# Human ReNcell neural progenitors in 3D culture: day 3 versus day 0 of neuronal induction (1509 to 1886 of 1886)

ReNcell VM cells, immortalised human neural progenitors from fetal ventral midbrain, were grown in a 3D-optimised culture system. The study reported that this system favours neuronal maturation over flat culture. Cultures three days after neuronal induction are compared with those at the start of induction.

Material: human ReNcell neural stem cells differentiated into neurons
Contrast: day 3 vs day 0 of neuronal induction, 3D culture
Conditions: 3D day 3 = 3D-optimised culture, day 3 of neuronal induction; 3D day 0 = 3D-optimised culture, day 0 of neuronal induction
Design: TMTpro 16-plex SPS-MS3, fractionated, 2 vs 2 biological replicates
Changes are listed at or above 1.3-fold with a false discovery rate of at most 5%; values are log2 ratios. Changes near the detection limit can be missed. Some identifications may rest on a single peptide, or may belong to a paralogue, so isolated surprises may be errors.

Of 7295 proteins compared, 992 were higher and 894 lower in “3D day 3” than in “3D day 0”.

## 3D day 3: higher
CCDC92 (Coiled-coil domain-containing protein 92): +0.6, 2/2 agree; CRBN (Protein cereblon): +0.5, 2/2 agree; GAN (Gigaxonin): +0.5, 2/2 agree; ACBD5 (Acyl-CoA-binding domain-containing protein 5): +0.5, 2/2 agree; ANKFY1 (Rabankyrin-5): +0.5, 2/2 agree; SOX6 (Transcription factor SOX-6): +0.5, 2/2 agree; FBXL20 (F-box/LRR-repeat protein 20): +0.5, 2/2 agree; GSN (Gelsolin): +0.5, 2/2 agree; SNX18 (Sorting nexin-18): +0.5, 2/2 agree; FHOD3 (FH1/FH2 domain-containing protein 3): +0.5, 2/2 agree; SARDH (Sarcosine dehydrogenase, mitochondrial): +0.5, 2/2 agree; ABCC10 (ATP-binding cassette sub-family C member 10): +0.5, 2/2 agree; RAB9A (Ras-related protein Rab-9A): +0.5, 2/2 agree; ERLIN2 (Erlin-2): +0.5, 2/2 agree; TSC1 (Hamartin): +0.5, 2/2 agree.
WDR91 (WD repeat-containing protein 91): +0.5, 2/2 agree; RRAGB (Ras-related GTP-binding protein B): +0.5, 2/2 agree; ACADSB (Short/branched chain specific acyl-CoA dehydrogenase, mitochondrial): +0.5, 2/2 agree; ZFYVE26 (Zinc finger FYVE domain-containing protein 26): +0.5, 2/2 agree; BDH2 (Dehydrogenase/reductase SDR family member 6): +0.5, 2/2 agree; UBTD1 (Ubiquitin domain-containing protein 1): +0.5, 2/2 agree; CHST7 (Carbohydrate sulfotransferase 7): +0.5, 2/2 agree; ABHD10 (Palmitoyl-protein thioesterase ABHD10, mitochondrial): +0.5, 2/2 agree; ZC3H12C (Probable ribonuclease ZC3H12C): +0.5, 2/2 agree; NCOA1 (Nuclear receptor coactivator 1): +0.5, 2/2 agree; DCXR (L-xylulose reductase): +0.5, 2/2 agree; MMUT (Methylmalonyl-CoA mutase, mitochondrial): +0.5, 2/2 agree; SLC25A11 (Mitochondrial 2-oxoglutarate/malate carrier protein): +0.5, 2/2 agree; MANBA (Beta-mannosidase): +0.5, 2/2 agree; ECH1 (Delta(3,5)-Delta(2,4)-dienoyl-CoA isomerase, mitochondrial): +0.5, 2/2 agree.
JAK1 (Tyrosine-protein kinase JAK1): +0.5, 2/2 agree; WDFY3 (WD repeat and FYVE domain-containing protein 3): +0.5, 2/2 agree; PACS2 (Phosphofurin acidic cluster sorting protein 2): +0.5, 2/2 agree; HYI (Putative hydroxypyruvate isomerase): +0.5, 2/2 agree; MAP3K5 (Mitogen-activated protein kinase kinase kinase 5): +0.5, 2/2 agree; STX4 (Syntaxin-4): +0.5, 2/2 agree; WDR7 (WD repeat-containing protein 7): +0.5, 2/2 agree; FRMD5 (FERM domain-containing protein 5): +0.5, 2/2 agree; ITPR2 (Inositol 1,4,5-trisphosphate-gated calcium channel ITPR2): +0.5, 2/2 agree; MTHFD2L (Bifunctional methylenetetrahydrofolate dehydrogenase/cyclohydrolase 2, mitochondrial): +0.5, 2/2 agree; SEPTIN11 (Septin-11): +0.5, 2/2 agree; MAPK7 (Mitogen-activated protein kinase 7): +0.5, 2/2 agree; RALBP1 (RalA-binding protein 1): +0.5, 2/2 agree; LASP1 (LIM and SH3 domain protein 1): +0.5, 2/2 agree; MTMR10 (Myotubularin-related protein 10): +0.5, 2/2 agree.
CHL1 (Neural cell adhesion molecule L1-like protein): +0.5, 2/2 agree; TUBB2A (Tubulin beta-2A chain): +0.5, 2/2 agree; TMEM245 (Transmembrane protein 245): +0.5, 2/2 agree; SUCLG1 (Succinate--CoA ligase [ADP/GDP-forming] subunit alpha, mitochondrial): +0.5, 2/2 agree; HADHA (Trifunctional enzyme subunit alpha, mitochondrial): +0.5, 2/2 agree; PHGDH (D-3-phosphoglycerate dehydrogenase): +0.5, 2/2 agree; ETFA (Electron transfer flavoprotein subunit alpha, mitochondrial): +0.5, 2/2 agree; NLGN2 (Neuroligin-2): +0.5, 2/2 agree; KIF1A (Kinesin-like protein KIF1A): +0.5, 2/2 agree; ALDH3A2 (Aldehyde dehydrogenase family 3 member A2): +0.5, 2/2 agree; ATP2B1 (Plasma membrane calcium-transporting ATPase 1): +0.5, 2/2 agree; MFHAS1 (Malignant fibrous histiocytoma-amplified sequence 1): +0.5, 2/2 agree; ZBTB20 (Zinc finger and BTB domain-containing protein 20): +0.5, 2/2 agree; ACSBG1 (Long-chain-fatty-acid--CoA ligase ACSBG1): +0.5, 2/2 agree; SELENOT (Thioredoxin reductase-like selenoprotein T): +0.5, 2/2 agree.
PDPR (Pyruvate dehydrogenase phosphatase regulatory subunit, mitochondrial): +0.5, 2/2 agree; CNP (2',3'-cyclic-nucleotide 3'-phosphodiesterase): +0.5, 2/2 agree; ANXA6 (Annexin A6): +0.5, 2/2 agree; PIK3C2B (Phosphatidylinositol 4-phosphate 3-kinase C2 domain-containing subunit beta): +0.5, 2/2 agree; RAB28 (Ras-related protein Rab-28): +0.5, 2/2 agree; SCAP (Sterol regulatory element-binding protein cleavage-activating protein): +0.5, 2/2 agree; RGL2 (Ral guanine nucleotide dissociation stimulator-like 2): +0.5, 2/2 agree; PIKFYVE (1-phosphatidylinositol 3-phosphate 5-kinase): +0.5, 2/2 agree; FARP1 (FERM, ARHGEF and pleckstrin domain-containing protein 1): +0.5, 2/2 agree; ERBIN (Erbin): +0.5, 2/2 agree; APC (Adenomatous polyposis coli protein): +0.5, 2/2 agree; SAP30L (Histone deacetylase complex subunit SAP30L): +0.5, 2/2 agree; TTC7B (Tetratricopeptide repeat protein 7B): +0.5, 2/2 agree; GSTT2B (Glutathione S-transferase theta-2B): +0.5, 2/2 agree; GRIA1 (Glutamate receptor 1): +0.5, 2/2 agree.
Q9N2K0 (HERV-H_2q24.3 provirus ancestral Env polyprotein): +0.5, 2/2 agree; COMT (Catechol O-methyltransferase): +0.5, 2/2 agree; APBB1 (Amyloid beta precursor protein binding family B member 1): +0.5, 2/2 agree; FBXW9 (F-box/WD repeat-containing protein 9): +0.5, 2/2 agree; SNX13 (Sorting nexin-13): +0.5, 2/2 agree; GATD3 (Glutamine amidotransferase-like class 1 domain-containing protein 3, mitochondrial): +0.5, 2/2 agree; SLIT1 (Slit homolog 1 protein): +0.5, 2/2 agree; TGFBRAP1 (Transforming growth factor-beta receptor-associated protein 1): +0.5, 2/2 agree; CXADR (Coxsackievirus and adenovirus receptor): +0.5, 2/2 agree; ECI2 (Enoyl-CoA delta isomerase 2): +0.5, 2/2 agree; ZNF592 (Zinc finger protein 592): +0.5, 2/2 agree; CPNE2 (Copine-2): +0.5, 2/2 agree; HSD17B10 (3-hydroxyacyl-CoA dehydrogenase type-2): +0.5, 2/2 agree; SEPTIN2 (Septin-2): +0.5, 2/2 agree; DHRS7 (Dehydrogenase/reductase SDR family member 7): +0.5, 2/2 agree.
RAB4B (Ras-related protein Rab-4B): +0.5, 2/2 agree; GNAQ (Guanine nucleotide-binding protein G(q) subunit alpha): +0.5, 2/2 agree; CLYBL (Citramalyl-CoA lyase, mitochondrial): +0.5, 2/2 agree; HERPUD2 (Homocysteine-responsive endoplasmic reticulum-resident ubiquitin-like domain member 2 protein): +0.5, 2/2 agree; ALG2 (Alpha-1,3/1,6-mannosyltransferase ALG2): +0.5, 2/2 agree; HS1BP3 (HCLS1-binding protein 3): +0.5, 2/2 agree; WDR37 (WD repeat-containing protein 37): +0.5, 2/2 agree; B3GLCT (Beta-1,3-glucosyltransferase): +0.5, 2/2 agree; EXD2 (Exonuclease 3'-5' domain-containing protein 2): +0.5, 2/2 agree; CNNM3 (Metal transporter CNNM3): +0.5, 2/2 agree; ITSN1 (Intersectin-1): +0.5, 2/2 agree; PPP1R21 (Protein phosphatase 1 regulatory subunit 21): +0.5, 2/2 agree; LRPAP1 (Alpha-2-macroglobulin receptor-associated protein): +0.5, 2/2 agree; UAP1L1 (UDP-N-acetylhexosamine pyrophosphorylase-like protein 1): +0.5, 2/2 agree; TBC1D17 (TBC1 domain family member 17): +0.5, 2/2 agree.
AK3 (GTP:AMP phosphotransferase AK3, mitochondrial): +0.5, 2/2 agree; NCEH1 (Neutral cholesterol ester hydrolase 1): +0.5, 2/2 agree; GNPTG (N-acetylglucosamine-1-phosphotransferase subunit gamma): +0.5, 2/2 agree; CTNNA1 (Catenin alpha-1): +0.5, 2/2 agree; SLC35B1 (Solute carrier family 35 member B1): +0.5, 2/2 agree; IFT172 (Intraflagellar transport protein 172 homolog): +0.5, 2/2 agree; CASK (Peripheral plasma membrane protein CASK): +0.5, 2/2 agree; GYS2 (Glycogen [starch] synthase, liver): +0.5, 2/2 agree; DENND5B (DENN domain-containing protein 5B): +0.5, 2/2 agree; POFUT2 (GDP-fucose protein O-fucosyltransferase 2): +0.5, 2/2 agree; ABCD3 (ATP-binding cassette sub-family D member 3): +0.5, 2/2 agree; AHNAK (Neuroblast differentiation-associated protein AHNAK): +0.5, 2/2 agree; ACTMAP (Actin maturation protease): +0.5, 2/2 agree; ETFB (Electron transfer flavoprotein subunit beta): +0.5, 2/2 agree; HDGFL3 (Hepatoma-derived growth factor-related protein 3): +0.5, 2/2 agree.
PCCA (Propionyl-CoA carboxylase alpha chain, mitochondrial): +0.5, 2/2 agree; MAP1B (Microtubule-associated protein 1B): +0.5, 2/2 agree; HLA-C (HLA class I histocompatibility antigen, C alpha chain): +0.5, 2/2 agree; PCYT2 (Ethanolamine-phosphate cytidylyltransferase): +0.5, 2/2 agree; SMCR8 (Guanine nucleotide exchange protein SMCR8): +0.5, 2/2 agree; PTK7 (Inactive tyrosine-protein kinase 7): +0.5, 2/2 agree; GPRC5B (G-protein coupled receptor family C group 5 member B): +0.5, 2/2 agree; LYPLAL1 (Lysophospholipase-like protein 1): +0.5, 2/2 agree; SOS2 (Son of sevenless homolog 2): +0.5, 2/2 agree; LNPK (Endoplasmic reticulum junction formation protein lunapark): +0.5, 2/2 agree; GNB2 (Guanine nucleotide-binding protein G(I)/G(S)/G(T) subunit beta-2): +0.5, 2/2 agree; ANKMY2 (Ankyrin repeat and MYND domain-containing protein 2): +0.5, 2/2 agree; FN3KRP (Ketosamine-3-kinase): +0.5, 2/2 agree; SLC25A24 (Mitochondrial adenyl nucleotide antiporter SLC25A24): +0.5, 2/2 agree; SUCLG2 (Succinate--CoA ligase [GDP-forming] subunit beta, mitochondrial): +0.5, 2/2 agree.
FAM118B (Protein FAM118B): +0.5, 2/2 agree; FPGT (Fucose-1-phosphate guanylyltransferase): +0.5, 2/2 agree; MT-ND5 (NADH-ubiquinone oxidoreductase chain 5): +0.5, 2/2 agree; ANO6 (Anoctamin-6): +0.5, 2/2 agree; NOTCH2 (Neurogenic locus notch homolog protein 2): +0.5, 2/2 agree; RAPGEF2 (Rap guanine nucleotide exchange factor 2): +0.5, 2/2 agree; DCAF11 (DDB1- and CUL4-associated factor 11): +0.5, 2/2 agree; MAP2K6 (Dual specificity mitogen-activated protein kinase kinase 6): +0.5, 2/2 agree; CCNY (Cyclin-Y): +0.5, 2/2 agree; RAB33B (Ras-related protein Rab-33B): +0.5, 2/2 agree; AGPAT1 (1-acyl-sn-glycerol-3-phosphate acyltransferase alpha): +0.4, 2/2 agree; ITGAV (Integrin alpha-V): +0.4, 2/2 agree; COMMD2 (COMM domain-containing protein 2): +0.4, 2/2 agree; MACROH2A2 (Core histone macro-H2A.2): +0.4, 2/2 agree; MINDY2 (Ubiquitin carboxyl-terminal hydrolase MINDY-2): +0.4, 2/2 agree.
PLXNB2 (Plexin-B2): +0.4, 2/2 agree; DNAL4 (Dynein axonemal light chain 4): +0.4, 2/2 agree; RAB24 (Ras-related protein Rab-24): +0.4, 2/2 agree; MAPK1 (Mitogen-activated protein kinase 1): +0.4, 2/2 agree; AMOTL1 (Angiomotin-like protein 1): +0.4, 2/2 agree; MGST3 (Glutathione S-transferase 3, mitochondrial): +0.4, 2/2 agree; ARL15 (ADP-ribosylation factor-like protein 15): +0.4, 2/2 agree; VAT1 (Synaptic vesicle membrane protein VAT-1 homolog): +0.4, 2/2 agree; ITFG1 (T-cell immunomodulatory protein): +0.4, 2/2 agree; RAB11FIP5 (Rab11 family-interacting protein 5): +0.4, 2/2 agree; ARHGEF17 (Rho guanine nucleotide exchange factor 17): +0.4, 2/2 agree; IVD (Isovaleryl-CoA dehydrogenase, mitochondrial): +0.4, 2/2 agree; EPS15 (Epidermal growth factor receptor substrate 15): +0.4, 2/2 agree; CMAS (N-acylneuraminate cytidylyltransferase): +0.4, 2/2 agree; ABCB7 (Iron-sulfur clusters transporter ABCB7, mitochondrial): +0.4, 2/2 agree.
HP1BP3 (Heterochromatin protein 1-binding protein 3): +0.4, 2/2 agree; VPS50 (Syndetin): +0.4, 2/2 agree; PFKL (ATP-dependent 6-phosphofructokinase, liver type): +0.4, 2/2 agree; WDR24 (GATOR2 complex protein WDR24): +0.4, 2/2 agree; ARHGAP35 (Rho GTPase-activating protein 35): +0.4, 2/2 agree; CHCHD2P9 (Putative coiled-coil-helix-coiled-coil-helix domain-containing protein CHCHD2P9, mitochondrial): +0.4, 2/2 agree; FGGY (FGGY carbohydrate kinase domain-containing protein): +0.4, 2/2 agree; TMEM106B (Transmembrane protein 106B): +0.4, 2/2 agree; PNPO (Pyridoxine-5'-phosphate oxidase): +0.4, 2/2 agree; CDK17 (Cyclin-dependent kinase 17): +0.4, 2/2 agree; LAMP1 (Lysosome-associated membrane glycoprotein 1): +0.4, 2/2 agree; DYNLL2 (Dynein light chain 2, cytoplasmic): +0.4, 2/2 agree; SPTBN1 (Spectrin beta chain, non-erythrocytic 1): +0.4, 2/2 agree; TMEM9B (Transmembrane protein 9B): +0.4, 2/2 agree; CUL9 (Cullin-9): +0.4, 2/2 agree.
ARPIN (Arpin): +0.4, 2/2 agree; ADGRL2 (Adhesion G protein-coupled receptor L2): +0.4, 2/2 agree; ATP5PB (ATP synthase peripheral stalk subunit b, mitochondrial): +0.4, 2/2 agree; ALG12 (Dol-P-Man:Man(7)GlcNAc(2)-PP-Dol alpha-1,6-mannosyltransferase): +0.4, 2/2 agree; SGPL1 (Sphingosine-1-phosphate lyase 1): +0.4, 2/2 agree; LPIN2 (Phosphatidate phosphatase LPIN2): +0.4, 2/2 agree; RDH13 (Retinol dehydrogenase 13): +0.4, 2/2 agree; ATP5ME (ATP synthase F(0) complex subunit e, mitochondrial): +0.4, 2/2 agree; ARHGAP5 (Rho GTPase-activating protein 5): +0.4, 2/2 agree; PCK2 (Phosphoenolpyruvate carboxykinase [GTP], mitochondrial): +0.4, 2/2 agree; VPS11 (Vacuolar protein sorting-associated protein 11 homolog): +0.4, 2/2 agree; PIP4K2A (Phosphatidylinositol 5-phosphate 4-kinase type-2 alpha): +0.4, 2/2 agree; RAP1A (Ras-related protein Rap-1A): +0.4, 2/2 agree; SEL1L (Protein sel-1 homolog 1): +0.4, 2/2 agree; MPDZ (Multiple PDZ domain protein): +0.4, 2/2 agree.
DOCK4 (Dedicator of cytokinesis protein 4): +0.4, 2/2 agree; AKTIP (AKT-interacting protein): +0.4, 2/2 agree; SUCLA2 (Succinate--CoA ligase [ADP-forming] subunit beta, mitochondrial): +0.4, 2/2 agree; PDHA1 (Pyruvate dehydrogenase E1 component subunit alpha, somatic form, mitochondrial): +0.4, 2/2 agree; AP2A2 (AP-2 complex subunit alpha-2): +0.4, 2/2 agree; SNX21 (Sorting nexin-21): +0.4, 2/2 agree; NIT1 (Deaminated glutathione amidase): +0.4, 2/2 agree; VPS37B (Vacuolar protein sorting-associated protein 37B): +0.4, 2/2 agree; ZC2HC1A (Zinc finger C2HC domain-containing protein 1A): +0.4, 2/2 agree; VPS28 (Vacuolar protein sorting-associated protein 28 homolog): +0.4, 2/2 agree; DNAJC10 (DnaJ homolog subfamily C member 10): +0.4, 2/2 agree; VMAC (Vimentin-type intermediate filament-associated coiled-coil protein): +0.4, 2/2 agree; PIP4K2B (Phosphatidylinositol 5-phosphate 4-kinase type-2 beta): +0.4, 2/2 agree; PGM3 (Phosphoacetylglucosamine mutase): +0.4, 2/2 agree; HIBCH (3-hydroxyisobutyryl-CoA hydrolase, mitochondrial): +0.4, 2/2 agree.
PACS1 (Phosphofurin acidic cluster sorting protein 1): +0.4, 2/2 agree; SQOR (Sulfide:quinone oxidoreductase, mitochondrial): +0.4, 2/2 agree; PARP16 (Protein mono-ADP-ribosyltransferase PARP16): +0.4, 2/2 agree; FCSK (L-fucose kinase): +0.4, 2/2 agree; DIP2B (Disco-interacting protein 2 homolog B): +0.4, 2/2 agree; ZNRF1 (E3 ubiquitin-protein ligase ZNRF1): +0.4, 2/2 agree; GANAB (Neutral alpha-glucosidase AB): +0.4, 2/2 agree; C2CD5 (C2 domain-containing protein 5): +0.4, 2/2 agree; SYNE1 (Nesprin-1): +0.4, 2/2 agree; GPAA1 (GPI-anchor transamidase component GPAA1): +0.4, 2/2 agree; CCN1 (CCN family member 1): +0.4, 2/2 agree; FARP2 (FERM, ARHGEF and pleckstrin domain-containing protein 2): +0.4, 2/2 agree; MTOR (Serine/threonine-protein kinase mTOR): +0.4, 2/2 agree; STAU2 (Double-stranded RNA-binding protein Staufen homolog 2): +0.4, 2/2 agree; CYP2U1 (Cytochrome P450 2U1): +0.4, 2/2 agree.
CCDC88A (Girdin): +0.4, 2/2 agree; RAB39B (Ras-related protein Rab-39B): +0.4, 2/2 agree; TIAM1 (Rho guanine nucleotide exchange factor TIAM1): +0.4, 2/2 agree; PROM1 (Prominin-1): +0.4, 2/2 agree; RAC1 (Ras-related C3 botulinum toxin substrate 1): +0.4, 2/2 agree; TBC1D9B (TBC1 domain family member 9B): +0.4, 2/2 agree; FBXL8 (F-box/LRR-repeat protein 8): +0.4, 2/2 agree; ECHS1 (Enoyl-CoA hydratase, mitochondrial): +0.4, 2/2 agree; FAHD2A (Oxaloacetate tautomerase FAHD2A, mitochondrial): +0.4, 2/2 agree; HADH (Hydroxyacyl-coenzyme A dehydrogenase, mitochondrial): +0.4, 2/2 agree; VWA5A (von Willebrand factor A domain-containing protein 5A): +0.4, 2/2 agree; CCDC93 (Coiled-coil domain-containing protein 93): +0.4, 2/2 agree; CYHR1 (Cysteine and histidine-rich protein 1): +0.4, 2/2 agree.

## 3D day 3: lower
RFC1 (Replication factor C subunit 1): -0.5, 2/2 agree; PLD3 (5'-3' exonuclease PLD3): -0.5, 2/2 agree; UBAP2L (Ubiquitin-associated protein 2-like): -0.5, 2/2 agree; ENSA (Alpha-endosulfine): -0.5, 2/2 agree; NDUFAF2 (NADH dehydrogenase [ubiquinone] 1 alpha subcomplex assembly factor 2): -0.5, 2/2 agree; DCUN1D5 (DCN1-like protein 5): -0.5, 2/2 agree; NSD2 (Histone-lysine N-methyltransferase NSD2): -0.5, 2/2 agree; IFRD2 (Interferon-related developmental regulator 2): -0.5, 2/2 agree; ZRANB2 (Zinc finger Ran-binding domain-containing protein 2): -0.5, 2/2 agree; NME1 (Nucleoside diphosphate kinase A): -0.5, 2/2 agree; NUP153 (Nuclear pore complex protein Nup153): -0.5, 2/2 agree; ARFGAP3 (ADP-ribosylation factor GTPase-activating protein 3): -0.5, 2/2 agree; STK10 (Serine/threonine-protein kinase 10): -0.5, 2/2 agree; HSPH1 (Heat shock protein 105 kDa): -0.5, 2/2 agree; RBBP6 (E3 ubiquitin-protein ligase RBBP6): -0.5, 2/2 agree; ANKRD40 (Ankyrin repeat domain-containing protein 40): -0.5, 2/2 agree; RPS19 (Small ribosomal subunit protein eS19): -0.5, 2/2 agree; SMS (Spermine synthase): -0.5, 2/2 agree; MGA (MAX gene-associated protein): -0.5, 2/2 agree; RETREG1 (Reticulophagy regulator 1): -0.5, 2/2 agree; MRM1 (rRNA methyltransferase 1, mitochondrial): -0.5, 2/2 agree; RPP25L (Ribonuclease P protein subunit p25-like protein): -0.5, 2/2 agree; ZFP91 (E3 ubiquitin-protein ligase ZFP91): -0.5, 2/2 agree.
RRBP1 (Ribosome-binding protein 1): -0.5, 2/2 agree; SEC24D (Protein transport protein Sec24D): -0.5, 2/2 agree; DNAJC8 (DnaJ homolog subfamily C member 8): -0.5, 2/2 agree; ULBP3 (UL16-binding protein 3): -0.5, 2/2 agree; TSR3 (18S rRNA aminocarboxypropyltransferase): -0.4, 2/2 agree; FAU (Ubiquitin-like FUBI-ribosomal protein eS30 fusion protein): -0.4, 2/2 agree; METTL2B (tRNA N(3)-cytidine methyltransferase METTL2B): -0.4, 2/2 agree; ALDH18A1 (Delta-1-pyrroline-5-carboxylate synthase): -0.4, 2/2 agree; CPOX (Oxygen-dependent coproporphyrinogen-III oxidase, mitochondrial): -0.4, 2/2 agree; MCMBP (Mini-chromosome maintenance complex-binding protein): -0.4, 2/2 agree; FKBP4 (Peptidyl-prolyl cis-trans isomerase FKBP4): -0.4, 2/2 agree; TDP1 (Tyrosyl-DNA phosphodiesterase 1): -0.4, 2/2 agree; SMARCD2 (SWI/SNF-related matrix-associated actin-dependent regulator of chromatin subfamily D member 2): -0.4, 2/2 agree; MYL12B (Myosin regulatory light chain 12B): -0.4, 2/2 agree; CAMK1D (Calcium/calmodulin-dependent protein kinase type 1D): -0.4, 2/2 agree; NRDC (Nardilysin): -0.4, 2/2 agree; MEN1 (Menin): -0.4, 2/2 agree; PA2G4 (Proliferation-associated protein 2G4): -0.4, 2/2 agree; PFDN5 (Prefoldin subunit 5): -0.4, 2/2 agree; TUT7 (Terminal uridylyltransferase 7): -0.4, 2/2 agree; ZNF24 (Zinc finger protein 24): -0.4, 2/2 agree; EIF4G1 (Eukaryotic translation initiation factor 4 gamma 1): -0.4, 2/2 agree; CACNB2 (Voltage-dependent L-type calcium channel subunit beta-2): -0.4, 2/2 agree.
ARCN1 (Coatomer subunit delta): -0.4, 2/2 agree; TRIM24 (Transcription intermediary factor 1-alpha): -0.4, 2/2 agree; TPD52 (Tumor protein D52): -0.4, 2/2 agree; MTA1 (Metastasis-associated protein MTA1): -0.4, 2/2 agree; FXR1 (RNA-binding protein FXR1): -0.4, 2/2 agree; FHOD1 (FH1/FH2 domain-containing protein 1): -0.4, 2/2 agree; GTF2B (Transcription initiation factor IIB): -0.4, 2/2 agree; THOC3 (THO complex subunit 3): -0.4, 2/2 agree; TOX4 (TOX high mobility group box family member 4): -0.4, 2/2 agree; PHAX (Phosphorylated adapter RNA export protein): -0.4, 2/2 agree; NFX1 (Transcriptional repressor NF-X1): -0.4, 2/2 agree; DDX42 (ATP-dependent RNA helicase DDX42): -0.4, 2/2 agree; INTS7 (Integrator complex subunit 7): -0.4, 2/2 agree; CDK8 (Cyclin-dependent kinase 8): -0.4, 2/2 agree; POLR3B (DNA-directed RNA polymerase III subunit RPC2): -0.4, 2/2 agree; BICD2 (Protein bicaudal D homolog 2): -0.4, 2/2 agree; THOC1 (THO complex subunit 1): -0.4, 2/2 agree; RIPOR1 (Rho family-interacting cell polarization regulator 1): -0.4, 2/2 agree; SLC4A1AP (Kanadaptin): -0.4, 2/2 agree; GLG1 (Golgi apparatus protein 1): -0.4, 2/2 agree; PITPNB (Phosphatidylinositol transfer protein beta isoform): -0.4, 2/2 agree; RPL23A (Large ribosomal subunit protein uL23): -0.4, 2/2 agree; SLC11A2 (Natural resistance-associated macrophage protein 2): -0.4, 2/2 agree.
RAMAC (RNA guanine-N7 methyltransferase activating subunit): -0.4, 2/2 agree; POGK (Pogo transposable element with KRAB domain): -0.4, 2/2 agree; CHCHD1 (Small ribosomal subunit protein mS37): -0.4, 2/2 agree; CSDE1 (Cold shock domain-containing protein E1): -0.4, 2/2 agree; RBM19 (Probable RNA-binding protein 19): -0.4, 2/2 agree; NSUN2 (RNA cytosine C(5)-methyltransferase NSUN2): -0.4, 2/2 agree; FREM2 (FRAS1-related extracellular matrix protein 2): -0.4, 2/2 agree; GEMIN5 (Gem-associated protein 5): -0.4, 2/2 agree; ZCCHC8 (Zinc finger CCHC domain-containing protein 8): -0.4, 2/2 agree; RNF20 (E3 ubiquitin-protein ligase BRE1A): -0.4, 2/2 agree; BAG4 (BAG family molecular chaperone regulator 4): -0.4, 2/2 agree; ZNF644 (Zinc finger protein 644): -0.4, 2/2 agree; ACIN1 (Apoptotic chromatin condensation inducer in the nucleus): -0.4, 2/2 agree; IPO5 (Importin-5): -0.4, 2/2 agree; ANKLE2 (Ankyrin repeat and LEM domain-containing protein 2): -0.4, 2/2 agree; QTRT2 (Queuine tRNA-ribosyltransferase accessory subunit 2): -0.4, 2/2 agree; NRP1 (Neuropilin-1): -0.4, 2/2 agree; GLUL (Glutamine synthetase): -0.4, 2/2 agree; TMEM214 (Transmembrane protein 214): -0.4, 2/2 agree; GOT1 (Aspartate aminotransferase, cytoplasmic): -0.4, 2/2 agree; GPATCH11 (G patch domain-containing protein 11): -0.4, 2/2 agree; CPSF6 (Cleavage and polyadenylation specificity factor subunit 6): -0.4, 2/2 agree; SCARB1 (Scavenger receptor class B member 1): -0.4, 2/2 agree.
ACOT7 (Cytosolic acyl coenzyme A thioester hydrolase): -0.4, 2/2 agree; MINPP1 (Multiple inositol polyphosphate phosphatase 1): -0.4, 2/2 agree; PHF8 (Histone lysine demethylase PHF8): -0.4, 2/2 agree; FKBP10 (Peptidyl-prolyl cis-trans isomerase FKBP10): -0.4, 2/2 agree; BPTF (Nucleosome-remodeling factor subunit BPTF): -0.4, 2/2 agree; SGF29 (SAGA-associated factor 29): -0.4, 2/2 agree; DDI2 (Protein DDI1 homolog 2): -0.4, 2/2 agree; MRPS23 (Small ribosomal subunit protein mS23): -0.4, 2/2 agree; URB1 (Nucleolar pre-ribosomal-associated protein 1): -0.4, 2/2 agree; FTSJ1 (tRNA (cytidine(32)/guanosine(34)-2'-O)-methyltransferase): -0.4, 2/2 agree; SUGP1 (SURP and G-patch domain-containing protein 1): -0.4, 2/2 agree; DAP3 (Small ribosomal subunit protein mS29): -0.4, 2/2 agree; DIDO1 (Death-inducer obliterator 1): -0.4, 2/2 agree; ZMYM2 (Zinc finger MYM-type protein 2): -0.4, 2/2 agree; BOD1 (Biorientation of chromosomes in cell division protein 1): -0.4, 2/2 agree; KIN (DNA/RNA-binding protein KIN17): -0.4, 2/2 agree; THOC5 (THO complex subunit 5): -0.4, 2/2 agree; SART1 (U4/U6.U5 tri-snRNP-associated protein 1): -0.4, 2/2 agree; NUDT21 (Cleavage and polyadenylation specificity factor subunit 5): -0.4, 2/2 agree; TTC4 (Tetratricopeptide repeat protein 4): -0.4, 2/2 agree; FAM25G (Protein FAM25G): -0.4, 2/2 agree; CCDC25 (Coiled-coil domain-containing protein 25): -0.4, 2/2 agree; ZC3H14 (Zinc finger CCCH domain-containing protein 14): -0.4, 2/2 agree.
PDRG1 (p53 and DNA damage-regulated protein 1): -0.4, 2/2 agree; HEXIM1 (Protein HEXIM1): -0.4, 2/2 agree; EPHA2 (Ephrin type-A receptor 2): -0.4, 2/2 agree; YEATS2 (YEATS domain-containing protein 2): -0.4, 2/2 agree; INTS2 (Integrator complex subunit 2): -0.4, 2/2 agree; MLH1 (DNA mismatch repair protein Mlh1): -0.4, 2/2 agree; EIF1AY (Eukaryotic translation initiation factor 1A, Y-chromosomal): -0.4, 2/2 agree; CWC15 (Spliceosome-associated protein CWC15 homolog): -0.4, 2/2 agree; LUC7L3 (Luc7-like protein 3): -0.4, 2/2 agree; CUL4A (Cullin-4A): -0.4, 2/2 agree; DHX8 (ATP-dependent RNA helicase DHX8): -0.4, 2/2 agree; RSBN1L (Lysine-specific demethylase RSBN1L): -0.4, 2/2 agree; CCDC6 (Coiled-coil domain-containing protein 6): -0.4, 2/2 agree; MACF1 (Microtubule-actin cross-linking factor 1, isoforms 1/2/3/4/5): -0.4, 2/2 agree; SIN3B (Paired amphipathic helix protein Sin3b): -0.4, 2/2 agree; MYH9 (Myosin-9): -0.4, 2/2 agree; CDC5L (Cell division cycle 5-like protein): -0.4, 2/2 agree; SMARCA5 (SWI/SNF-related matrix-associated actin-dependent regulator of chromatin subfamily A member 5): -0.4, 2/2 agree; PPIL2 (RING-type E3 ubiquitin-protein ligase PPIL2): -0.4, 2/2 agree; UBA2 (SUMO-activating enzyme subunit 2): -0.4, 2/2 agree; NSMCE1 (Non-structural maintenance of chromosomes element 1 homolog): -0.4, 2/2 agree; EEF1B2 (Elongation factor 1-beta): -0.4, 2/2 agree; HELZ (Probable helicase with zinc finger domain): -0.4, 2/2 agree.
TAF4 (Transcription initiation factor TFIID subunit 4): -0.4, 2/2 agree; PAPOLA (Poly(A) polymerase alpha): -0.4, 2/2 agree.